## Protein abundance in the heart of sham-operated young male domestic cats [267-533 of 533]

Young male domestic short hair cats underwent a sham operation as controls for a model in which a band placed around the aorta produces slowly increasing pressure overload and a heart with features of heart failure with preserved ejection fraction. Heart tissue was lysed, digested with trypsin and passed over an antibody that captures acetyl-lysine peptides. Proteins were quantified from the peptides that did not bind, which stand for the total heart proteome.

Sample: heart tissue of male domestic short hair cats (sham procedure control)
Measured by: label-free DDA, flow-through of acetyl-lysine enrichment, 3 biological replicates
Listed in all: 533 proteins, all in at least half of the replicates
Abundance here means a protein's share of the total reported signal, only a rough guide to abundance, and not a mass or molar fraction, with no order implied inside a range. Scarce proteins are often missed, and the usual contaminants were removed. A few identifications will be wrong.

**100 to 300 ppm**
A0A2I2UI01 Uncharacterized protein
ACAD9 Acyl-CoA dehydrogenase family member 9
ADPRHL1 Uncharacterized protein
AHCY Adenosylhomocysteinase
ALDH7A1 Aldehyde dehydrogenase 7 family member A1
ATP1A1 Sodium/potassium-transporting ATPase subunit alpha
BCAT2 Branched-chain-amino-acid aminotransferase
BCKDHA 2-oxoisovalerate dehydrogenase subunit alpha
BCL2L13 BCL2 like 13
CALR Calreticulin
CAPZA1 Uncharacterized protein
CASQ2 Calsequestrin
CAT Catalase
CBR4 Carbonyl reductase 4
CHCHD2 Coiled-coil-helix-coiled-coil-helix domain containing 2
CLTB Clathrin light chain
CLTC Clathrin heavy chain
COL3A1 Collagen type III alpha 1 chain
COL6A1 Collagen type VI alpha 1 chain
DPYSL2 Dihydropyrimidinase like 2
EEF1D Eukaryotic translation elongation factor 1 delta
EHD4 Uncharacterized protein
ESD S-formylglutathione hydrolase
ETHE1 ETHE1, persulfide dioxygenase
FGG Fibrinogen gamma chain
GCAT Glycine C-acetyltransferase
GDI2 Rab GDP dissociation inhibitor
GNB2 G protein subunit beta 2
GPD1 Glycerol-3-phosphate dehydrogenase
GPX1 Glutathione peroxidase
HNRNPD Heterogeneous nuclear ribonucleoprotein D
HP Haptoglobin
HPX Hemopexin
HSPB2 Uncharacterized protein
ITIH2 Inter-alpha-trypsin inhibitor heavy chain 2
LAP3 Leucine aminopeptidase 3
LETM1 Leucine zipper and EF-hand containing transmembrane protein 1
LMNB1 Lamin B1
LMO7 LIM domain 7
LONP1 Lon protease homolog, mitochondrial
MCCC2 Uncharacterized protein
ME2 Malic enzyme
MLIP Muscular LMNA interacting protein
MYL6 Myosin light chain 6
MYL9 Myosin light chain 9
NDUFA2 NADH dehydrogenase [ubiquinone] 1 alpha subcomplex subunit 2
NDUFB4 NADH:ubiquinone oxidoreductase subunit B4
NDUFB5 NADH:ubiquinone oxidoreductase subunit B5
NDUFB9 NADH:ubiquinone oxidoreductase subunit B9
NIPSNAP2 Nipsnap homolog 2
OGN Osteoglycin
OLA1 Obg-like ATPase 1
OPA1 OPA1, mitochondrial dynamin like GTPase
P4HB Protein disulfide-isomerase
PACSIN3 Protein kinase C and casein kinase substrate in neurons 3
PGD 6-phosphogluconate dehydrogenase, decarboxylating
PGM5 Phosphoglucomutase 5
PLIN3 Perilipin
PNP Purine nucleoside phosphorylase
RAB1A RAB1A, member RAS oncogene family
RCN1 Uncharacterized protein
RHOA Ras homolog family member A
RPLP0 Uncharacterized protein
RPS3 Uncharacterized protein
RPSA 40S ribosomal protein SA
SLMAP Sarcolemma associated protein
SPR Sepiapterin reductase
SPTB Spectrin beta chain
ST13 ST13, Hsp70 interacting protein
SYNM Uncharacterized protein
TIMM13 Translocase of inner mitochondrial membrane 13
TLN1 Talin 1
UBA1 Ubiquitin like modifier activating enzyme 1
UGP2 UTP--glucose-1-phosphate uridylyltransferase
USP5 Ubiquitinyl hydrolase 1
VDAC3 Uncharacterized protein
XIRP1 Xin actin binding repeat containing 1
YBX3 Y-box binding protein 3
YWHAB Tyrosine 3-monooxygenase/tryptophan 5-monooxygenase activation protein beta
YWHAH Tyrosine 3-monooxygenase/tryptophan 5-monooxygenase activation protein eta
YWHAQ Tyrosine 3-monooxygenase/tryptophan 5-monooxygenase activation protein theta

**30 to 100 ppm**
A2M Alpha-2-macroglobulin
ACOT7 Uncharacterized protein
ACTN1 Actinin alpha 1
ACTN4 Actinin alpha 4
ADSSL1 Adenylosuccinate synthetase isozyme 1
AGL Amylo-alpha-1, 6-glucosidase, 4-alpha-glucanotransferase
ALDH3A2 Aldehyde dehydrogenase 3 family member A2
ALDOC Fructose-bisphosphate aldolase
ANK3 Ankyrin 3
ANKRD1 Ankyrin repeat domain 1
APMAP Adipocyte plasma membrane associated protein
ASL Argininosuccinate lyase
BAG3 BCL2 associated athanogene 3
C1QBP Uncharacterized protein
CALD1 Caldesmon 1
CALU Calumenin
CCT3 T-complex protein 1 subunit gamma
CCT4 T-complex protein 1 subunit delta
CCT6A Chaperonin containing TCP1 subunit 6A
CCT8 Chaperonin containing TCP1 subunit 8
CD34 CD34
CHMP4B Charged multivesicular body protein 4B
CKAP4 Cytoskeleton associated protein 4
CLIC4 Chloride intracellular channel protein
CLPP ATP-dependent Clp protease proteolytic subunit
COL15A1 Collagen type XV alpha 1 chain
COQ7 5-demethoxyubiquinone hydroxylase, mitochondrial
CPNE3 Copine 3
CTNNB1 Catenin beta 1
DBT Dihydrolipoamide acetyltransferase component of pyruvate dehydrogenase complex
DDT D-dopachrome tautomerase
DDX17 DEAD-box helicase 17
DHRS7C Dehydrogenase/reductase 7C
DNM1L Dynamin 1 like
DSG2 Desmoglein 2
DYNC1H1 Dynein cytoplasmic 1 heavy chain 1
ECHDC3 Enoyl-CoA hydratase domain containing 3
EEF1B2 Uncharacterized protein
EHD1 EH domain containing 1
ENDOG ENDOG
EPB41L2 Erythrocyte membrane protein band 4.1 like 2
EPB41L3 Erythrocyte membrane protein band 4.1 like 3
EPRS Glutamyl-prolyl-tRNA synthetase
FABP4 Fatty acid binding protein 4
FBLN5 Fibulin 5
FGB Fibrinogen beta chain
FKBP4 Peptidylprolyl isomerase
GALK1 Galactokinase 1
GANAB Glucosidase II alpha subunit
GC GC, vitamin D binding protein
GLOD4 Glyoxalase domain containing 4
GPT Glutamic--pyruvic transaminase
HNRNPA1 Heterogeneous nuclear ribonucleoprotein A1
HNRNPA3 Heterogeneous nuclear ribonucleoprotein A3
HNRNPU Heterogeneous nuclear ribonucleoprotein U
HPRT1 Hypoxanthine phosphoribosyltransferase
HSD17B10 Uncharacterized protein
HSPB7 Heat shock protein family B (small) member 7
IARS2 Isoleucyl-tRNA synthetase 2, mitochondrial
ILK Integrin linked kinase
IMPA1 Inositol-1-monophosphatase
ITGA7 Integrin subunit alpha 7
ITGB1 Integrin beta-1
KIF5B Kinesin-like protein
LAMA4 Laminin subunit alpha 4
LIMCH1 LIM and calponin homology domains 1
LMCD1 LIM and cysteine rich domains 1
LMNB2 Lamin B2
LNPK Lunapark, ER junction formation factor
LOC101092274 Uncharacterized protein
LOC101098453 Uncharacterized protein
LOC105259604 MICOS complex subunit
LOC111556166 Uncharacterized protein
M3WQU1 Uncharacterized protein
MCCC1 Methylcrotonoyl-CoA carboxylase 1
MMAB Methylmalonic aciduria (cobalamin deficiency) cblB type
MTHFD1 Methylenetetrahydrofolate dehydrogenase, cyclohydrolase and formyltetrahydrofolate synthetase 1
MYH14 Myosin heavy chain 14
NCEH1 Neutral cholesterol ester hydrolase 1
NCL Nucleolin
NDRG2 NDRG family member 2
NFU1 NFU1 iron-sulfur cluster scaffold
PABPC4 Polyadenylate-binding protein
PALLD Palladin, cytoskeletal associated protein
PCBP2 Uncharacterized protein
PDIA6 Protein disulfide isomerase family A member 6
PDK1 Pyruvate dehydrogenase kinase 1
PFKL ATP-dependent 6-phosphofructokinase
PHYH Phytanoyl-CoA 2-hydroxylase
PPIF Peptidyl-prolyl cis-trans isomerase
PPP1CA Serine/threonine-protein phosphatase
PPP1R12B Uncharacterized protein
PRKCSH Protein kinase C substrate 80K-H
PSMA4 Proteasome subunit alpha type
PSMA6 Proteasome subunit alpha type
PSMD1 26S proteasome non-ATPase regulatory subunit 1
PSMD3 Proteasome 26S subunit, non-ATPase 3
PTMS Uncharacterized protein
QDPR Quinoid dihydropteridine reductase
RAB2A RAB2A, member RAS oncogene family
RAB6A RAB6A, member RAS oncogene family
RMDN1 Regulator of microtubule dynamics 1
RNH1 Ribonuclease/angiogenin inhibitor 1
RPL13 60S ribosomal protein L13
RPL15 Ribosomal protein L15
RPL18 Ribosomal protein L18
RPL19 Ribosomal protein L19
RPL6 60S ribosomal protein L6
RPS18 Ribosomal protein S18
RPS4X Small ribosomal subunit protein eS4
RPS6 Ribosomal protein S6
SAMM50 Uncharacterized protein
SERPINB2 Serpin family B member 2
SH3RF2 SH3 domain containing ring finger 2
SLC25A13 Solute carrier family 25 member 13
SMPX Small muscle protein X-linked
STIP1 Stress induced phosphoprotein 1
STOM Stomatin
SUCLG2 Succinate-CoA ligase GDP-forming beta subunit
SVIL Supervillin
TAF15 TATA-box binding protein associated factor 15
TCAP Titin-cap
TINAGL1 Tubulointerstitial nephritis antigen like 1
TKT Transketolase
TNS1 Tensin 1
TRAP1 TNF receptor associated protein 1
TUBA4A Tubulin alpha chain
TXNRD2 Thioredoxin reductase 2
UBE2V2 Uncharacterized protein
UNC45B Unc-45 myosin chaperone B
USP14 Ubiquitin specific peptidase 14
WFS1 Uncharacterized protein

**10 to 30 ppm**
AIMP1 Aminoacyl tRNA synthetase complex interacting multifunctional protein 1
AKAP1 A-kinase anchoring protein 1
C9 Complement C9
CAPG Capping actin protein, gelsolin like
CCDC141 Coiled-coil domain containing 141
CDV3 CDV3 homolog
CNDP2 Carnosine dipeptidase 2
COPS4 COP9 signalosome subunit 4
DDAH2 Dimethylarginine dimethylaminohydrolase 2
EIF4G1 Eukaryotic translation intiation factor 4GI
EML2 Echinoderm microtubule associated protein like 2
FAHD2A Fumarylacetoacetate hydrolase domain containing 2A
FAM185A Family with sequence similarity 185 member A
FLOT1 Flotillin 1
GPX3 Glutathione peroxidase
KHSRP KH-type splicing regulatory protein
KTN1 Kinectin 1
MATR3 Uncharacterized protein
MMRN2 Multimerin 2
MYH10 Myosin heavy chain 10
MYO18A Myosin XVIIIA
MYO1C Myosin IC
MYPN Myopalladin
MYZAP Uncharacterized protein
NME3 Nucleoside diphosphate kinase
NSFL1C NSFL1 cofactor
NUMA1 Nuclear mitotic apparatus protein 1
PA2G4 Uncharacterized protein
PDK2 Pyruvate dehydrogenase kinase 2
PLS3 Plastin 3
PPA1 Pyrophosphatase (inorganic) 1
PPTC7 PTC7 protein phosphatase homolog
RDH14 Retinol dehydrogenase 14
RRAS2 Uncharacterized protein
SARNP SAP domain containing ribonucleoprotein
SERPINB1 Serpin family B member 1
SERPINB9 Serpin family B member 9
SERPINC1 Serpin family C member 1
SERPINF1 Serpin family F member 1
SGCB Sarcoglycan beta
SGCD Sarcoglycan delta
SNTB1 Syntrophin beta 1
SSPN Sarcospan
STOML2 Stomatin like 2
TMPO Thymopoietin
TXNDC5 Thioredoxin domain containing 5
UTRN Utrophin
VAMP2 Uncharacterized protein
YBX1 Uncharacterized protein
ZADH2 Zinc binding alcohol dehydrogenase domain containing 2

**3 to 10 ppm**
CHDH Choline dehydrogenase
FLNB Filamin B
HYOU1 Hypoxia up-regulated 1
PLAA Phospholipase A2 activating protein